== TP53I3 – PKS_ER domain-containing protein in Gallus gallus ==

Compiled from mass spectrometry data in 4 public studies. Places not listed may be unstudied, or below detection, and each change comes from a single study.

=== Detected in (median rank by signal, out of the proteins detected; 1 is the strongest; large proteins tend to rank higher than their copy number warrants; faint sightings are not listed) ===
* liver	no. 3000 of 5300 (1 study)
* chondrogenic micromass culture	no. 3600 of 5900 (1 study)
* brain	no. 4300 of 6300 (1 study)

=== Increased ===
* chondrogenic micromass cultures from chicken embryonic limb bud chondroprogenitor cells | day 6 vs day 1 of chondrogenic culture | 1.8× (n=3)

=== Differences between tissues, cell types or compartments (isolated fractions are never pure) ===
* Gallus gallus embryo cells | migrasomes (collagen) vs cell body | 3.9× lower (n=3)
* Gallus gallus embryo cells | migrasomes (trypsin) vs cell body | 4.4× lower (n=2)